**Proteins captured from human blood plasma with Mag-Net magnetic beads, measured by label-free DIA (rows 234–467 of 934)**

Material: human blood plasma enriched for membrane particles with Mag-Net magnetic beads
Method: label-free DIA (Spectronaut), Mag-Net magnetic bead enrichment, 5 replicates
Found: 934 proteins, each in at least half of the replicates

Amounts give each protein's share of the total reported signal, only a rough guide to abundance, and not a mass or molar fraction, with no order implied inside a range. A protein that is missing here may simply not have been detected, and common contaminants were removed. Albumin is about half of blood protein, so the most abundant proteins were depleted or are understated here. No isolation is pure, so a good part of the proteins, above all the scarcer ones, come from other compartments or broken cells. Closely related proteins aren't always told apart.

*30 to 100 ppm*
{"symbol": "A1BG", "accession": "P04217", "description": "Alpha-1B-glycoprotein"}
{"symbol": "ACTN1", "accession": "P12814", "description": "Alpha-actinin-1"}
{"symbol": "ACTR3", "accession": "P61158", "description": "Actin-related protein 3"}
{"symbol": "ADAMTS13", "accession": "Q76LX8", "description": "A disintegrin and metalloproteinase with thrombospondin motifs 13"}
{"symbol": "ADGRF5", "accession": "Q8IZF2", "description": "Adhesion G protein-coupled receptor F5"}
{"symbol": "AKAP12", "accession": "Q02952", "description": "A-kinase anchor protein 12"}
{"symbol": "ALDOA", "accession": "P04075", "description": "Fructose-bisphosphate aldolase A"}
{"symbol": "APLP1", "accession": "P51693", "description": "Amyloid beta precursor like protein 1"}
{"symbol": "APLP2", "accession": "Q06481", "description": "Amyloid beta precursor like protein 2"}
{"symbol": "APOA5", "accession": "Q6Q788", "description": "Apolipoprotein A-V"}
{"symbol": "APOC4", "accession": "P55056", "description": "Apolipoprotein C-IV"}
{"symbol": "APOH", "accession": "P02749", "description": "Beta-2-glycoprotein 1"}
{"symbol": "ASPN", "accession": "Q9BXN1", "description": "Asporin"}
{"symbol": "B2M", "accession": "P61769", "description": "Beta-2-microglobulin"}
{"symbol": "BIN2", "accession": "Q9UBW5", "description": "Bridging integrator 2"}
{"symbol": "C1QA", "accession": "P02745", "description": "Complement C1q subcomponent subunit A"}
{"symbol": "C1QB", "accession": "P02746", "description": "Complement C1q subcomponent subunit B"}
{"symbol": "C6", "accession": "P13671", "description": "Complement component C6"}
{"symbol": "C7", "accession": "P10643", "description": "Complement component C7"}
{"symbol": "C8A", "accession": "P07357", "description": "Complement component C8 alpha chain"}
{"symbol": "C8G", "accession": "P07360", "description": "Complement component C8 gamma chain"}
{"symbol": "CALU", "accession": "O43852", "description": "Calumenin"}
{"symbol": "CAMP", "accession": "P49913", "description": "Cathelicidin antimicrobial peptide"}
{"symbol": "CANX", "accession": "P27824", "description": "Calnexin"}
{"symbol": "CAP1", "accession": "Q01518", "description": "Adenylyl cyclase-associated protein 1"}
{"symbol": "CAPZB", "accession": "P47756", "description": "F-actin-capping protein subunit beta"}
{"symbol": "CD34", "accession": "P28906", "description": "Hematopoietic progenitor cell antigen CD34"}
{"symbol": "CD9", "accession": "P21926", "description": "CD9 antigen"}
{"symbol": "CDC42", "accession": "P60953", "description": "Cell division control protein 42 homolog"}
{"symbol": "CDH1", "accession": "P12830", "description": "Cadherin-1"}
{"symbol": "CDH19", "accession": "Q9H159", "description": "Cadherin-19"}
{"symbol": "CDHR2", "accession": "Q9BYE9", "description": "Cadherin-related family member 2"}
{"symbol": "CEMIP", "accession": "Q8WUJ3", "description": "Cell migration-inducing and hyaluronan-binding protein"}
{"symbol": "CETP", "accession": "P11597", "description": "Cholesteryl ester transfer protein"}
{"symbol": "CFHR4", "accession": "Q92496", "description": "Complement factor H-related protein 4"}
{"symbol": "CFHR5", "accession": "Q9BXR6", "description": "Complement factor H-related protein 5"}
{"symbol": "CLIC1", "accession": "O00299", "description": "Chloride intracellular channel protein 1"}
{"symbol": "CLSTN1", "accession": "O94985", "description": "Calsyntenin-1"}
{"symbol": "COL18A1", "accession": "P39060", "description": "Collagen alpha-1(XVIII) chain"}
{"symbol": "CORO1A", "accession": "P31146", "description": "Coronin-1A"}
{"symbol": "CORO1C", "accession": "Q9ULV4", "description": "Coronin-1C"}
{"symbol": "CSF1", "accession": "P09603", "description": "Macrophage colony-stimulating factor 1"}
{"symbol": "CSPG4", "accession": "Q6UVK1", "description": "Chondroitin sulfate proteoglycan 4"}
{"symbol": "CTSG", "accession": "P08311", "description": "Cathepsin G"}
{"symbol": "CTTN", "accession": "Q14247", "description": "Src substrate cortactin"}
{"symbol": "DCN", "accession": "P07585", "description": "Decorin"}
{"symbol": "DKK3", "accession": "Q9UBP4", "description": "Dickkopf-related protein 3"}
{"symbol": "ECM2", "accession": "O94769", "description": "Extracellular matrix protein 2"}
{"symbol": "EFEMP1", "accession": "Q12805", "description": "EGF-containing fibulin-like extracellular matrix protein 1"}
{"symbol": "EHD3", "accession": "Q9NZN3", "description": "EH domain-containing protein 3"}
{"symbol": "ENO1", "accession": "P06733", "description": "Alpha-enolase"}
{"symbol": "ERP44", "accession": "Q9BS26", "description": "Endoplasmic reticulum resident protein 44"}
{"symbol": "F13A1", "accession": "P00488", "description": "Coagulation factor XIII A chain"}
{"symbol": "FAT1", "accession": "Q14517", "description": "Protocadherin Fat 1"}
{"symbol": "FAT4", "accession": "Q6V0I7", "description": "Protocadherin Fat 4"}
{"symbol": "FBLN5", "accession": "Q9UBX5", "description": "Fibulin-5"}
{"symbol": "FBN1", "accession": "P35555", "description": "Fibrillin-1"}
{"symbol": "FCN3", "accession": "O75636", "description": "Ficolin-3"}
{"symbol": "FEN1", "accession": "P39748", "description": "Flap endonuclease 1"}
{"symbol": "FGFR1", "accession": "P11362", "description": "Fibroblast growth factor receptor 1"}
{"symbol": "GAS6", "accession": "Q14393", "description": "Growth arrest-specific protein 6"}
{"symbol": "GNAI2", "accession": "P04899", "description": "Guanine nucleotide-binding protein G(i) subunit alpha-2"}
{"symbol": "GNAQ", "accession": "P50148", "description": "Guanine nucleotide-binding protein G(q) subunit alpha"}
{"symbol": "GNB2", "accession": "P62879", "description": "Guanine nucleotide-binding protein G(I)/G(S)/G(T) subunit beta-2"}
{"symbol": "GOLM2", "accession": "Q6P4E1", "description": "Protein GOLM2"}
{"symbol": "GP5", "accession": "P40197", "description": "Platelet glycoprotein V"}
{"symbol": "GP6", "accession": "Q9HCN6", "description": "Platelet glycoprotein VI"}
{"symbol": "GP9", "accession": "P14770", "description": "Platelet glycoprotein IX"}
{"symbol": "HLA-B", "accession": "P01889", "description": "HLA class I histocompatibility antigen, B alpha chain"}
{"symbol": "HSP90AA1", "accession": "P07900", "description": "Heat shock protein HSP 90-alpha"}
{"symbol": "HSPA8", "accession": "P11142", "description": "Heat shock cognate 71 kDa protein"}
{"symbol": "HSPB1", "accession": "P04792", "description": "Heat shock protein beta-1"}
{"symbol": "HSPG2", "accession": "P98160", "description": "Basement membrane-specific heparan sulfate proteoglycan core protein"}
{"symbol": "IGFBP1", "accession": "P08833", "description": "Insulin-like growth factor-binding protein 1"}
{"symbol": "IGFBP3", "accession": "P17936", "description": "Insulin-like growth factor-binding protein 3"}
{"symbol": "IGFBP4", "accession": "P22692", "description": "Insulin-like growth factor-binding protein 4"}
{"symbol": "IGHV1-24", "accession": "A0A0C4DH33", "description": "Immunoglobulin heavy variable 1-24"}
{"symbol": "IGHV2-70D", "accession": "A0A0C4DH43", "description": "Immunoglobulin heavy variable 2-70D"}
{"symbol": "IGHV5-51", "accession": "A0A0C4DH38", "description": "Immunoglobulin heavy variable 5-51"}
{"symbol": "IGHV6-1", "accession": "A0A0B4J1U7", "description": "Immunoglobulin heavy variable 6-1"}
{"symbol": "IGLV1-47", "accession": "P01700", "description": "Immunoglobulin lambda variable 1-47"}
{"symbol": "IGLV1-51", "accession": "P01701", "description": "Immunoglobulin lambda variable 1-51"}
{"symbol": "IGLV3-21", "accession": "P80748", "description": "Immunoglobulin lambda variable 3-21"}
{"symbol": "INHBC", "accession": "P55103", "description": "Inhibin beta C chain"}
{"symbol": "ITGA6", "accession": "P23229", "description": "Integrin alpha-6"}
{"symbol": "ITGB1", "accession": "P05556", "description": "Integrin beta-1"}
{"symbol": "ITLN1", "accession": "Q8WWA0", "description": "Intelectin-1"}
{"symbol": "KLKB1", "accession": "P03952", "description": "Plasma kallikrein"}
{"symbol": "LAMA2", "accession": "P24043", "description": "Laminin subunit alpha-2"}
{"symbol": "LAMC1", "accession": "P11047", "description": "Laminin subunit gamma-1"}
{"symbol": "LPL", "accession": "P06858", "description": "Lipoprotein lipase"}
{"symbol": "MAPRE2", "accession": "Q15555", "description": "Microtubule-associated protein RP/EB family member 2"}
{"symbol": "MBL2", "accession": "P11226", "description": "Mannose-binding protein C"}
{"symbol": "MGP", "accession": "P08493", "description": "Matrix Gla protein"}
{"symbol": "MMP19", "accession": "Q99542", "description": "Matrix metalloproteinase-19"}
{"symbol": "MSN", "accession": "P26038", "description": "Moesin"}
{"symbol": "NEO1", "accession": "Q92859", "description": "Neogenin"}
{"symbol": "OIT3", "accession": "Q8WWZ8", "description": "Oncoprotein-induced transcript 3 protein"}
{"symbol": "PAM", "accession": "P19021", "description": "Peptidyl-glycine alpha-amidating monooxygenase"}
{"symbol": "PARVB", "accession": "Q9HBI1", "description": "Beta-parvin"}
{"symbol": "PCDH12", "accession": "Q9NPG4", "description": "Protocadherin-12"}
{"symbol": "PDIA4", "accession": "P13667", "description": "Protein disulfide-isomerase A4"}
{"symbol": "PFN1", "accession": "P07737", "description": "Profilin-1"}
{"symbol": "PKM", "accession": "P14618", "description": "Pyruvate kinase PKM"}
{"symbol": "PLXDC2", "accession": "Q6UX71", "description": "Plexin domain-containing protein 2"}
{"symbol": "PMEL", "accession": "P40967", "description": "Melanocyte protein PMEL"}
{"symbol": "PPBP", "accession": "P02775", "description": "Platelet basic protein"}
{"symbol": "PPIA", "accession": "P62937", "description": "Peptidyl-prolyl cis-trans isomerase A"}
{"symbol": "PSMA2", "accession": "P25787", "description": "Proteasome subunit alpha type-2"}
{"symbol": "PSMA3", "accession": "P25788", "description": "Proteasome subunit alpha type-3"}
{"symbol": "PSMA4", "accession": "P25789", "description": "Proteasome subunit alpha type-4"}
{"symbol": "PSMA5", "accession": "P28066", "description": "Proteasome subunit alpha type-5"}
{"symbol": "PSMA6", "accession": "P60900", "description": "Proteasome subunit alpha type-6"}
{"symbol": "PSMB1", "accession": "P20618", "description": "Proteasome subunit beta type-1"}
{"symbol": "PSMB2", "accession": "P49721", "description": "Proteasome subunit beta type-2"}
{"symbol": "PSMB4", "accession": "P28070", "description": "Proteasome subunit beta type-4"}
{"symbol": "PSMB6", "accession": "P28072", "description": "Proteasome subunit beta type-6"}
{"symbol": "PSMB7", "accession": "Q99436", "description": "Proteasome subunit beta type-7"}
{"symbol": "PSMB8", "accession": "P28062", "description": "Proteasome subunit beta type-8"}
{"symbol": "PTGDS", "accession": "P41222", "description": "Prostaglandin-H2 D-isomerase"}
{"symbol": "PTPRJ", "accession": "Q12913", "description": "Receptor-type tyrosine-protein phosphatase eta"}
{"symbol": "PTPRZ1", "accession": "P23471", "description": "Receptor-type tyrosine-protein phosphatase zeta"}
{"symbol": "PZP", "accession": "P20742", "description": "Pregnancy zone protein"}
{"symbol": "QSOX1", "accession": "O00391", "description": "Sulfhydryl oxidase 1"}
{"symbol": "RAB10", "accession": "P61026", "description": "Ras-related protein Rab-10"}
{"symbol": "RAB11B", "accession": "Q15907", "description": "Ras-related protein Rab-11B"}
{"symbol": "RAB1B", "accession": "Q9H0U4", "description": "Ras-related protein Rab-1B"}
{"symbol": "RAB27B", "accession": "O00194", "description": "Ras-related protein Rab-27B"}
{"symbol": "RAC2", "accession": "P15153", "description": "Ras-related C3 botulinum toxin substrate 2"}
{"symbol": "RAN", "accession": "P62826", "description": "GTP-binding nuclear protein Ran"}
{"symbol": "RBP4", "accession": "P02753", "description": "Retinol-binding protein 4"}
{"symbol": "RCN1", "accession": "Q15293", "description": "Reticulocalbin-1"}
{"symbol": "RDX", "accession": "P35241", "description": "Radixin"}
{"symbol": "RSU1", "accession": "Q15404", "description": "Ras suppressor protein 1"}
{"symbol": "S100A8", "accession": "P05109", "description": "Protein S100-A8"}
{"symbol": "S100A9", "accession": "P06702", "description": "Protein S100-A9"}
{"symbol": "SAA1", "accession": "P0DJI8", "description": "Serum amyloid A-1 protein"}
{"symbol": "SDF4", "accession": "Q9BRK5", "description": "45 kDa calcium-binding protein"}
{"symbol": "SERPINA4", "accession": "P29622", "description": "Kallistatin"}
{"symbol": "SERPINF1", "accession": "P36955", "description": "Pigment epithelium-derived factor"}
{"symbol": "SH3BGRL3", "accession": "Q9H299", "description": "SH3 domain-binding glutamic acid-rich-like protein 3"}
{"symbol": "SLC2A3", "accession": "P11169", "description": "Solute carrier family 2, facilitated glucose transporter member 3"}
{"symbol": "SNAP23", "accession": "O00161", "description": "Synaptosomal-associated protein 23"}
{"symbol": "SRC", "accession": "P12931", "description": "Proto-oncogene tyrosine-protein kinase Src"}
{"symbol": "ST8SIA4", "accession": "Q92187", "description": "CMP-N-acetylneuraminate-poly-alpha-2,8-sialyltransferase"}
{"symbol": "SVEP1", "accession": "Q4LDE5", "description": "Sushi, von Willebrand factor type A, EGF and pentraxin domain-containing protein 1"}
{"symbol": "TAGLN2", "accession": "P37802", "description": "Transgelin-2"}
{"symbol": "TFRC", "accession": "P02786", "description": "Transferrin receptor protein 1"}
{"symbol": "THBS3", "accession": "P49746", "description": "Thrombospondin-3"}
{"symbol": "TPM2", "accession": "P07951", "description": "Tropomyosin beta chain"}
{"symbol": "TUBA4A", "accession": "P68366", "description": "Tubulin alpha-4A chain"}
{"symbol": "TUBA8", "accession": "Q9NY65", "description": "Tubulin alpha-8 chain"}
{"symbol": "TUBB", "accession": "P07437", "description": "Tubulin beta chain"}
{"symbol": "UBB/UBC/RPS27A/…", "accession": "P0CG47", "description": "Polyubiquitin-B"}
{"symbol": "VASP", "accession": "P50552", "description": "Vasodilator-stimulated phosphoprotein"}
{"symbol": "VCAM1", "accession": "P19320", "description": "Vascular cell adhesion protein 1"}
{"symbol": "VCAN", "accession": "P13611", "description": "Versican core protein"}
{"symbol": "VCP", "accession": "P55072", "description": "Transitional endoplasmic reticulum ATPase"}
{"symbol": "WDR1", "accession": "O75083", "description": "WD repeat-containing protein 1"}
{"symbol": "YWHAG", "accession": "P61981", "description": "14-3-3 protein gamma"}

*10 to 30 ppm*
{"gene": "ADAMTSL2", "accession": "Q86TH1", "protein": "ADAMTS-like protein 2"}
{"gene": "ADIPOQ", "accession": "Q15848", "protein": "Adiponectin"}
{"gene": "AGRN", "accession": "O00468", "protein": "Agrin"}
{"gene": "ANTXR2", "accession": "P58335", "protein": "Anthrax toxin receptor 2"}
{"gene": "APEH", "accession": "P13798", "protein": "Acylamino-acid-releasing enzyme"}
{"gene": "APOBR", "accession": "Q0VD83", "protein": "Apolipoprotein B receptor"}
{"gene": "ARF3/ARF1", "accession": "P61204", "protein": "ADP-ribosylation factor 3"}
{"gene": "ARMH4", "accession": "Q86TY3", "protein": "Armadillo-like helical domain-containing protein 4"}
{"gene": "ARPC1B", "accession": "O15143", "protein": "Actin-related protein 2/3 complex subunit 1B"}
{"gene": "ATRN", "accession": "O75882", "protein": "Attractin"}
{"gene": "BMP1", "accession": "P13497", "protein": "Bone morphogenetic protein 1"}
{"gene": "BPIFB1", "accession": "Q8TDL5", "protein": "BPI fold-containing family B member 1"}
{"gene": "BTD", "accession": "P43251", "protein": "Biotinidase"}
{"gene": "C1QC", "accession": "P02747", "protein": "Complement C1q subcomponent subunit C"}
{"gene": "CALD1", "accession": "Q05682", "protein": "Caldesmon"}
{"gene": "CAND1", "accession": "Q86VP6", "protein": "Cullin-associated NEDD8-dissociated protein 1"}
{"gene": "CAPN1", "accession": "P07384", "protein": "Calpain-1 catalytic subunit"}
{"gene": "CBLN1", "accession": "P23435", "protein": "Cerebellin-1"}
{"gene": "CD14", "accession": "P08571", "protein": "Monocyte differentiation antigen CD14"}
{"gene": "CDH23", "accession": "Q9H251", "protein": "Cadherin-23"}
{"gene": "CDH5", "accession": "P33151", "protein": "Cadherin-5"}
{"gene": "CHGB", "accession": "P05060", "protein": "Secretogranin-1"}
{"gene": "CHL1", "accession": "O00533", "protein": "Neural cell adhesion molecule L1-like protein"}
{"gene": "CHST3", "accession": "Q7LGC8", "protein": "Carbohydrate sulfotransferase 3"}
{"gene": "COL12A1", "accession": "Q99715", "protein": "Collagen alpha-1(XII) chain"}
{"gene": "DBNL", "accession": "Q9UJU6", "protein": "Drebrin-like protein"}
{"gene": "EFEMP2", "accession": "O95967", "protein": "EGF-containing fibulin-like extracellular matrix protein 2"}
{"gene": "EIF5A", "accession": "P63241", "protein": "Eukaryotic translation initiation factor 5A-1"}
{"gene": "EMILIN1", "accession": "Q9Y6C2", "protein": "EMILIN-1"}
{"gene": "FCGBP", "accession": "Q9Y6R7", "protein": "IgGFc-binding protein"}
{"gene": "FYB1", "accession": "O15117", "protein": "FYN-binding protein 1"}
{"gene": "GSTO1", "accession": "P78417", "protein": "Glutathione S-transferase omega-1"}
{"gene": "HLA-A", "accession": "P04439", "protein": "HLA class I histocompatibility antigen, A alpha chain"}
{"gene": "HYOU1", "accession": "Q9Y4L1", "protein": "Hypoxia up-regulated protein 1"}
{"gene": "IGFBP5", "accession": "P24593", "protein": "Insulin-like growth factor-binding protein 5"}
{"gene": "IGHV2-5", "accession": "P01817", "protein": "Immunoglobulin heavy variable 2-5"}
{"gene": "IGHV3-49", "accession": "A0A0A0MS15", "protein": "Immunoglobulin heavy variable 3-49"}
{"gene": "IGKV1-12/IGKV1D-12", "accession": "A0A0C4DH73", "protein": "Immunoglobulin kappa variable 1-12"}
{"gene": "IGKV2D-24/IGKV2-24", "accession": "A0A075B6R9", "protein": "Probable non-functional immunoglobulin kappa variable 2D-24"}
{"gene": "IGLV2-18", "accession": "A0A075B6J9", "protein": "Immunoglobulin lambda variable 2-18"}
{"gene": "IGLV9-49", "accession": "A0A0B4J1Y8", "protein": "Immunoglobulin lambda variable 9-49"}
{"gene": "LAMA4", "accession": "Q16363", "protein": "Laminin subunit alpha-4"}
{"gene": "LDHB", "accession": "P07195", "protein": "L-lactate dehydrogenase B chain"}
{"gene": "MAN1A1", "accession": "P33908", "protein": "Mannosyl-oligosaccharide 1,2-alpha-mannosidase IA"}
{"gene": "MAPRE1", "accession": "Q15691", "protein": "Microtubule-associated protein RP/EB family member 1"}
{"gene": "MINPP1", "accession": "Q9UNW1", "protein": "Multiple inositol polyphosphate phosphatase 1"}
{"gene": "MUC20", "accession": "Q8N307", "protein": "Mucin-20"}
{"gene": "NAP1L1", "accession": "P55209", "protein": "Nucleosome assembly protein 1-like 1"}
{"gene": "NOTCH3", "accession": "Q9UM47", "protein": "Neurogenic locus notch homolog protein 3"}
{"gene": "NTS", "accession": "P30990", "protein": "Neurotensin/neuromedin N"}
{"gene": "OAF", "accession": "Q86UD1", "protein": "Out at first protein homolog"}
{"gene": "PCYOX1", "accession": "Q9UHG3", "protein": "Prenylcysteine oxidase 1"}
{"gene": "PDGFRB", "accession": "P09619", "protein": "Platelet-derived growth factor receptor beta"}
{"gene": "PDIA6", "accession": "Q15084", "protein": "Protein disulfide-isomerase A6"}
{"gene": "PDLIM1", "accession": "O00151", "protein": "PDZ and LIM domain protein 1"}
{"gene": "PKHD1L1", "accession": "Q86WI1", "protein": "Fibrocystin-L"}
{"gene": "PLA2G7", "accession": "Q13093", "protein": "Platelet-activating factor acetylhydrolase"}
{"gene": "PRDX1", "accession": "Q06830", "protein": "Peroxiredoxin-1"}
{"gene": "PSMB10", "accession": "P40306", "protein": "Proteasome subunit beta type-10"}
{"gene": "PSMB3", "accession": "P49720", "protein": "Proteasome subunit beta type-3"}
{"gene": "PSMB5", "accession": "P28074", "protein": "Proteasome subunit beta type-5"}
{"gene": "RAB1A", "accession": "P62820", "protein": "Ras-related protein Rab-1A"}
{"gene": "RAB8A", "accession": "P61006", "protein": "Ras-related protein Rab-8A"}
{"gene": "RALB", "accession": "P11234", "protein": "Ras-related protein Ral-B"}
{"gene": "S100A4", "accession": "P26447", "protein": "Protein S100-A4"}
{"gene": "SDCBP", "accession": "O00560", "protein": "Syntenin-1"}
{"gene": "SERPINE1", "accession": "P05121", "protein": "Plasminogen activator inhibitor 1"}
{"gene": "SERPINE2", "accession": "P07093", "protein": "Glia-derived nexin"}
{"gene": "SEZ6L", "accession": "Q9BYH1", "protein": "Seizure 6-like protein"}
{"gene": "SFTPB", "accession": "P07988", "protein": "Pulmonary surfactant-associated protein B"}
{"gene": "STXBP2", "accession": "Q15833", "protein": "Syntaxin-binding protein 2"}
{"gene": "TPM3", "accession": "P06753", "protein": "Tropomyosin alpha-3 chain"}
{"gene": "YES1", "accession": "P07947", "protein": "Tyrosine-protein kinase Yes"}
{"gene": "YWHAH", "accession": "Q04917", "protein": "14-3-3 protein eta"}